== Homo sapiens TNPO3 – Transportin-3 (entries 1 to 270 of 811) ==

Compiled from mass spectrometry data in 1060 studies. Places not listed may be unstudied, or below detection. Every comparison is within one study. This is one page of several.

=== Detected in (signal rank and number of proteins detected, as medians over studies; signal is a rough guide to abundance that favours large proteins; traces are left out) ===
• iPSC-derived neuronal cells [#670 of 7600 (1 study)]
• GSC456 glioblastoma stem cells [#670 of 7000 (1 study)]
• SaOS-2 cells [#690 of 7000 (1 study)]
• cultured cancer cells [#760 of 8300 (1 study)]
• MCF7 and T47D cells [#730 of 7400 (1 study)]
• LM2 cells [#730 of 7400 (1 study)]
• MM6 cells [#670 of 5900 (1 study)]
• Mono-Mac-6 cells [#720 of 6000 (1 study)]
• SNU-423 cells [#760 of 6600 (1 study)]
• RC-K8 cells [#830 of 7800 (1 study)]
• NT2-D1 cells [#680 of 4800 (1 study)]
• HCCLM3 cells [#760 of 5800 (1 study)]
• blood [#580 of 3400 (1 study)]
• iPS cells [#620 of 3800 (4 studies, 500 to 1500)]
• Hep3B2.1-7 cells [#810 of 6600 (1 study)]
• UT-7 cells [#770 of 5900 (1 study)]
• PL-21 cells [#770 of 5700 (1 study)]
• PLB-985 cells [#790 of 5900 (1 study)]
• A549 cells (Homo sapiens with Influenza B virus) [#760 of 5300 (1 study)]
• cervical squamous cell carcinoma cells [#840 of 6300 (1 study)]
• lymphoma cell lines [#1000 of 9100 (1 study)]
• 1BR3-hTERT cells [#940 of 7400 (1 study)]
• LS180 cells [#1200 of 11000 (1 study)]
• EOL-1 cells [#850 of 5900 (1 study)]
• SKM-1 cells [#870 of 6000 (1 study)]
• U1 cells (Homo sapiens with Human immunodeficiency virus 1) [#920 of 6400 (1 study)]
• OCI-Ly1 cells [#1000 of 7900 (1 study)]
• RS4;11 cells [#880 of 5800 (1 study)]
• GAMG cells [#970 of 7000 (2 studies, 900 to 1000)]
• embryonic stem cells [#990 of 7200 (5 studies, 750 to 2000)]
• SD-1 cells [#880 of 5700 (1 study)]
• BxPC-3 cells [#680 of 3300 (3 studies, 620 to 1300)]
• NCI-H929 cells [#1100 of 8500 (1 study)]
• mesangial cells [#990 of 6800 (1 study)]
• ML-2 cells [#930 of 5800 (1 study)]
• lung microvascular endothelial cells [#820 of 4600 (1 study)]
• MOLT-4 cells [#920 of 5600 (2 studies, 770 to 1100)]
• K562 cells [#960 of 5900 (24 studies, middle half 770 to 1400)]
• low-grade serous ovarian cancer cells [#730 of 3400 (1 study)]
• KG-1 cells [#980 of 6000 (1 study)]
• pancreatic cancer cells [#1100 of 7000 (2 studies, 840 to 1300)]
• trophectoderm-like cells [#1200 of 8600 (1 study)]
• KBM-7 cells [#1100 of 7500 (1 study)]
• pluripotent stem cell-derived neurons [#820 of 4100 (1 study)]
• OCI-AML5 cells [#980 of 5900 (1 study)]
• K029A cells [#1000 of 6600 (1 study)]
• naive pluripotent stem cells [#850 of 4300 (1 study)]
• U937 cells [#950 of 5400 (6 studies, 840 to 2000)]
• A549 cells (Homo sapiens with Human adenovirus C serotype 5) [#970 of 5600 (1 study)]
• NB4 cells [#910 of 4900 (2 studies, 850 to 960)]
• lymphoblastoid cells [#780 of 3600 (2 studies, 700 to 860)]
• HCC827 cells [#880 of 4500 (2 studies, 640 to 1100)]
• HAP1 cells [#1100 of 7000 (12 studies, middle half 870 to 1400)]
• iPSC-derived myoblasts [#1000 of 5700 (1 study)]
• A549-hACE2 cells (Homo sapiens with Severe acute respiratory syndrome coronavirus 2) [#1100 of 6700 (1 study)]
• hESC-derived organoids [#1100 of 7200 (1 study)]
• imBMEP-A cells [#800 of 3500 (1 study)]
• osteosarcoma cells [#1100 of 7100 (1 study)]
• MFM223 and MDA-MB-231 cells [#1100 of 6900 (1 study)]
• TIG-3 cells [#1100 of 6700 (1 study)]
• iPSC-derived midbrain progenitor cells [#1100 of 6700 (1 study)]
• A549-hACE2 cells [#1100 of 6700 (1 study)]
• right atrial appendage [#880 of 3900 (1 study)]
• iPSC-derived cardiac cells [#1200 of 6800 (1 study)]
• induced pluripotent stem cells [#1200 of 7300 (18 studies, middle half 840 to 1300)]
• 786-O cells [#570 of 1600 (1 study)]
• Kasumi-1 cells [#1000 of 5000 (2 studies)]
• U-87 MG cells [#1000 of 5200 (4 studies, 780 to 1200)]
• RKO cells [#1100 of 5600 (8 studies, middle half 930 to 1300)]
• hTERT RPE-1 cells [#1200 of 7100 (3 studies, 740 to 1700)]
• JJN-3 cells [#1300 of 8400 (1 study)]
• H441 cells [#1300 of 7700 (2 studies, 1200 to 1300)]
• A549 cells (Homo sapiens with Simian adenovirus Y25 with Severe acute respiratory syndrome coronavirus 2) [#1200 of 6400 (1 study)]
• MNT-1 cells [#1100 of 5800 (2 studies, 380 to 1800)]
• Ewing sarcoma xenograft tumors (Homo sapiens with Mus musculus) [#1100 of 5600 (1 study)]
• differentiated neural progenitor cells [#1100 of 5900 (1 study)]
• WM239A cells [#1200 of 7200 (1 study)]
• PSN1 cells [#1400 of 8900 (1 study)]
• SIG-M5 cells [#1100 of 5800 (1 study)]
• H1299 cells [#1300 of 7300 (3 studies, 1200 to 1700)]
• OV81.2 cells [#1200 of 7200 (1 study)]
• SNU-C5 cells (Homo sapiens with Escherichia coli) [#1400 of 9100 (1 study)]
• giant cell tumor of bone cells [#1200 of 7000 (1 study)]
• low-density neutrophils [#850 of 3200 (1 study)]
• melanoma [#1300 of 7300 (3 studies, 1300 to 2300)]
• OPM-2 cells [#1300 of 8100 (1 study)]
• Flp-In 293 cells [#1300 of 7700 (1 study)]
• TEX cells [#1200 of 6800 (1 study)]
• UM-UC-3 cells [#980 of 4100 (2 studies, 700 to 1300)]
• SW480 and SW620 cells [#920 of 3700 (1 study)]
• SiHa cells (Homo sapiens with Human papillomavirus type 16) [#960 of 3900 (1 study)]
• glioblastoma cells [#1200 of 6400 (5 studies, 640 to 1500)]
• NALM-6 cells [#1400 of 8100 (1 study)]
• DAOY cells [#1200 of 5900 (2 studies, 820 to 1600)]
• iPSC-derived neural cells [#1400 of 8300 (1 study)]
• KGN cells [#990 of 4100 (3 studies, 850 to 2200)]
• PNT1A cells [#1100 of 5300 (1 study)]
• PC-3 cells [#1200 of 5800 (10 studies, middle half 990 to 1400)]
• SH-SY5Y cells [#1300 of 7100 (15 studies, middle half 1200 to 1400)]
• HL-60 cells [#1100 of 4800 (4 studies, 780 to 1300)]
• Ewing sarcoma cells [#1400 of 7300 (1 study)]
• HEL92.1.7 cells [#1200 of 5800 (1 study)]
• A-498 cells [#1200 of 5300 (2 studies, 1100 to 1200)]
• 1321N1 cells [#1700 of 11000 (1 study)]
• ME-1 cells [#1200 of 5800 (1 study)]
• SCaBER cells [#1200 of 5400 (1 study)]
• A673 cells [#1300 of 5900 (2 studies, 840 to 1700)]
• MDA-MB-468 cells [#1200 of 5600 (5 studies, 1000 to 1700)]
• SNU-C5 cells [#1500 of 8000 (1 study)]
• ChiPS4 cells [#1000 of 3900 (1 study)]
• epithelial cells [#890 of 2900 (1 study)]
• LS1034 cells [#1500 of 7900 (1 study)]
• dermal microvascular endothelial cells [#1400 of 6700 (2 studies, 1200 to 1500)]
• Huh7 cells (Homo sapiens with Severe acute respiratory syndrome coronavirus 2) [#1500 of 7600 (1 study)]
• organotypic epidermis [#1400 of 6700 (1 study)]
• KARPAS-45 cells [#980 of 3400 (1 study)]
• NCI-H1568 cells [#1400 of 7200 (1 study)]
• GP2d cells [#1300 of 6200 (1 study)]
• MRC-5 cells (Homo sapiens with Simian adenovirus Y25 with Severe acute respiratory syndrome coronavirus 2) [#1300 of 5900 (1 study)]
• 451Lu cells [#1100 of 4000 (1 study)]
• HEK293T cells (Homo sapiens with Severe acute respiratory syndrome coronavirus 2) [#1200 of 5200 (1 study)]
• MAST109 cells [#1600 of 8700 (1 study)]
• D283 Med cells [#1700 of 9600 (1 study)]
• Huh7 cells (Homo sapiens with SARS coronavirus) [#1400 of 6500 (1 study)]
• LN-229 cells [#930 of 2900 (1 study)]
• JeKo-1 cells [#1300 of 5500 (1 study)]
• osteoblasts [#1500 of 7100 (1 study)]
• Flp-In T-REx 293 cells [#1600 of 8300 (1 study)]
• lentoid bodies [#1600 of 8700 (1 study)]
• HD-MB03 cells [#1200 of 4300 (2 studies, 740 to 1600)]
• Mast97 cells [#1700 of 8700 (1 study)]
• T24 cells [#1600 of 7700 (2 studies, 1100 to 2100)]
• OECM-1 cells [#1500 of 6700 (1 study)]
• Jurkat cells [#1400 of 6300 (16 studies, middle half 1200 to 1900)]
• colon organoids [#1300 of 5400 (2 studies, 1100 to 1600)]
• 293T cells (Homo sapiens with Severe acute respiratory syndrome coronavirus 2) [#1600 of 7600 (1 study)]
• Huh7 cells [#1500 of 7400 (9 studies, middle half 1500 to 1900)]
• MCF7-TR cells [#1000 of 3100 (1 study)]
• P12-ICHIKAWA cells [#1000 of 3300 (1 study)]
• KCNR cells [#1700 of 8700 (1 study)]
• SW620 cells [#1500 of 6500 (5 studies, 1000 to 2700)]
• blood platelets [#1100 of 3700 (2 studies, 950 to 1300)]
• memory T cells [#1400 of 5500 (1 study)]
• HMy2.C1R cells [#1600 of 7700 (1 study)]
• MOLT-16 cells [#1100 of 3400 (1 study)]
• SUP-T1 cells [#1000 of 3100 (1 study)]
• MM.1S cells [#1400 of 5600 (8 studies, middle half 1100 to 1700)]
• pluripotent stem cells [#1400 of 5600 (1 study)]
• Caki-2 cells [#1100 of 3300 (1 study)]
• iPSC-derived cardiomyocyte differentiation culture [#1200 of 4400 (1 study)]
• brain organoids (Homo sapiens with Oropouche virus) [#1300 of 5200 (1 study)]
• skeletal muscle fibers [#1000 of 3200 (1 study)]
• BLM cells [#1600 of 7700 (1 study)]
• NCI-H1975 cells [#1400 of 5500 (2 studies, 1300 to 1400)]
• glioma stem cells [#1600 of 7000 (3 studies, 1500 to 1700)]
• prostate tumor orthograft (Homo sapiens with Mus musculus) [#1000 of 3000 (1 study)]
• neural stem cells [#1700 of 8400 (2 studies, 1300 to 2100)]
• MIA PaCa-2 cells [#1400 of 5200 (11 studies, middle half 1200 to 1600)]
• HPB-ALL cells [#1100 of 3200 (1 study)]
• MOLM-13 cells [#1300 of 4800 (4 studies, 1100 to 2200)]
• liver sinusoidal endothelial cells [#1600 of 6800 (1 study)]
• ACHN cells [#1100 of 3400 (1 study)]
• SeAx cells [#1100 of 3500 (1 study)]
• MEL202 R625G-DEG cells [#1700 of 7900 (1 study)]
• SCC13 cells [#1300 of 4400 (1 study)]
• HPNE cells [#1300 of 4900 (1 study)]
• LP-1 cells [#1700 of 8100 (1 study)]
• HEK293 Flp-In cells [#1800 of 8400 (1 study)]
• Panc-1 cells [#1500 of 5900 (7 studies, 1000 to 2800)]
• NCI-H660 cells [#1900 of 9500 (1 study)]
• iPSC-derived cortical neurons [#1400 of 5500 (2 studies, 1200 to 1600)]
• renal proximal tubular epithelial cells (Homo sapiens with BK polyomavirus) [#1700 of 7500 (1 study)]
• H9 embryonic stem cells [#1300 of 4600 (1 study)]
• HPAC cells [#1500 of 6100 (1 study)]
• NB1 cells [#1800 of 8300 (2 studies, 1500 to 2100)]
• UPMM3 cells [#1100 of 3200 (1 study)]
• A549 cells [#1500 of 6300 (27 studies, middle half 1200 to 1900)]
• endothelial cells [#1300 of 4300 (1 study)]
• HCT116 cells [#1400 of 5300 (33 studies, middle half 1100 to 1900)]
• PEER cells [#1100 of 3400 (1 study)]
• renal proximal tubular epithelial cells [#1700 of 7500 (1 study)]
• 2102Ep cells [#1100 of 3200 (1 study)]
• LM3 cells [#1400 of 5300 (1 study)]
• sputum [#1000 of 2600 (1 study)]
• iPSC-derived neurons [#1600 of 6800 (6 studies, 1100 to 1900)]
• LNCaP cells [#1600 of 6300 (5 studies, 1200 to 2500)]
• SET-2 cells [#1500 of 5900 (1 study)]
• ALL-SIL cells [#1100 of 3300 (1 study)]
• HEL cells [#1500 of 5500 (1 study)]
• A1847 cells [#1300 of 4400 (1 study)]
• CCRF-CEM cells [#1200 of 3600 (1 study)]
• enteroids [#1600 of 6300 (1 study)]
• patient-derived tumoroids [#1600 of 6600 (1 study)]
• RPE1 cells [#1400 of 4600 (3 studies, 1400 to 1800)]
• SK-MEL-147 cells [#1800 of 8000 (1 study)]
• HSB-2 cells [#1200 of 3300 (1 study)]
• cortical organoids [#1400 of 4900 (4 studies, 800 to 1700)]
• adrenal gland [#1700 of 6900 (2 studies, 1200 to 2200)]
• HEK293A cells [#1400 of 4400 (1 study)]
• Huh7 cells (Homo sapiens with MERS coronavirus) [#1700 of 6900 (1 study)]
• KMS-34 cells [#1400 of 4700 (1 study)]
• 293T cells [#1500 of 5400 (2 studies, 1500 to 1600)]
• stem cell-derived cerebral organoids [#1500 of 5600 (1 study)]
• HEK293 cells [#1600 of 6000 (46 studies, middle half 1300 to 1900)]
• HT-29 cells [#1800 of 7500 (5 studies, 1400 to 2000)]
• SW480 cells [#1700 of 6900 (7 studies, 1300 to 2200)]
• intestinal epithelial cell monolayers [#1500 of 5500 (1 study)]
• synovial membrane [#1700 of 7000 (1 study)]
• A431 cells [#1600 of 6200 (4 studies, 1500 to 3600)]
• kidney tubular epithelial cells [#2000 of 9200 (1 study)]
• lens [#660 of 980 (1 study)]
• THP-1 cells [#1500 of 5000 (16 studies, middle half 1200 to 1900)]
• hematopoietic stem cells [#1200 of 3500 (1 study)]
• SK-MEL-28 cells [#1800 of 7000 (2 studies, 1500 to 2000)]
• NCI-H1650 cells [#1200 of 3300 (1 study)]
• iPSC-derived astrocytes (Homo sapiens with JC polyomavirus) [#1800 of 7600 (1 study)]
• H4 neuroglioma cells [#1200 of 3500 (1 study)]
• MelJuSo cells [#1500 of 5000 (2 studies)]
• blood neutrophils [#1300 of 3900 (8 studies, middle half 1200 to 1900)]
• MRC-5 cells [#1500 of 4700 (2 studies, 1400 to 1500)]
• soleus muscle [#1600 of 5800 (1 study)]
• BT-474 cells [#1600 of 5800 (4 studies, 1400 to 2700)]
• A549 cells (Homo sapiens with Influenza A virus) [#1800 of 7100 (4 studies, 800 to 1900)]
• RPTEC/TERT1 cells [#1300 of 4000 (1 study)]
• HPAF-II cells [#1500 of 4900 (1 study)]
• LOUCY cells [#1300 of 3600 (1 study)]
• brain endothelial cells [#2000 of 8500 (1 study)]
• A375 cells [#1700 of 6000 (13 studies, middle half 1400 to 1900)]
• DU145 cells [#1700 of 6200 (2 studies, 1300 to 2000)]
• gastric cancer cell lines [#1900 of 7500 (1 study)]
• placenta barrier model [#1800 of 7000 (1 study)]
• H4 cells [#1500 of 5100 (1 study)]
• neutrophils [#1200 of 3200 (3 studies, 850 to 1400)]
• A549-ACE2 cells [#1600 of 5700 (3 studies, 1200 to 3300)]
• OCI-AML3 cells [#1400 of 4300 (3 studies, 680 to 1400)]
• neuroepithelial stem cells [#1200 of 3200 (1 study)]
• granulosa cells [#1500 of 4600 (3 studies, 1300 to 2000)]
• brain [#1600 of 5100 (3 studies, 1500 to 2400)]
• TT cells [#2000 of 8100 (1 study)]
• induced neurons [#1800 of 6400 (5 studies, 1600 to 1900)]
• telencephalic organoids [#1700 of 5900 (1 study)]
• LS174T cells [#1500 of 4700 (2 studies)]
• MDA-MB-231-LM2 cells [#1700 of 5600 (1 study)]
• testis [#1700 of 5700 (1 study)]
• UPMM2 cells [#1200 of 3000 (1 study)]
• U251 cells [#1600 of 5400 (3 studies, 800 to 4000)]
• BJ fibroblasts [#1100 of 2500 (1 study)]
• MEG-01 cells [#1900 of 7300 (2 studies, 1600 to 2200)]
• AC16 cells [#1800 of 6500 (2 studies, 1400 to 2200)]
• HEK293T cells [#1700 of 5600 (40 studies, middle half 1300 to 2200)]
• IMR-90 cells [#1900 of 7500 (1 study)]
• midbrain organoids [#1500 of 4400 (2 studies, 1200 to 1700)]
• SUIT-2.028 cells [#940 of 1700 (1 study)]
• neural progenitor cells [#1800 of 6500 (4 studies, 1000 to 2300)]
• Caco-2 cells (Homo sapiens with Severe acute respiratory syndrome coronavirus 2) [#1600 of 5200 (3 studies, 1500 to 2000)]
• T-REx-293 cells [#1900 of 7100 (2 studies, 1600 to 2200)]
• bladder cancer cell lines [#1600 of 4900 (1 study)]
• neural stem cell spheroids [#1200 of 2600 (1 study)]
• acute myeloid leukemia cells [#1500 of 4300 (1 study)]
• MV4-11 cells [#1800 of 6300 (6 studies, 1000 to 2200)]
• SK-N-BE(2) cells [#1800 of 6600 (2 studies, 1800 to 1900)]
• A549 cells (Homo sapiens with Severe acute respiratory syndrome coronavirus 2) [#1400 of 3600 (3 studies, 960 to 1600)]
• naive T cells [#1700 of 5400 (1 study)]
• Ramos cells [#1500 of 4500 (5 studies, 680 to 2600)]
• KG-1a cells [#1800 of 6000 (1 study)]
• cancer cell lines [#1900 of 6900 (2 studies, 1300 to 2500)]
• EGI-1 cells [#1700 of 5800 (1 study)]
• BJ-5ta cells [#1800 of 6400 (1 study)]
• A549-ACE2 cells (Homo sapiens with Severe acute respiratory syndrome-related coronavirus) [#1700 of 5700 (1 study)]
• limbal epithelial stem cells [#1500 of 4100 (1 study)]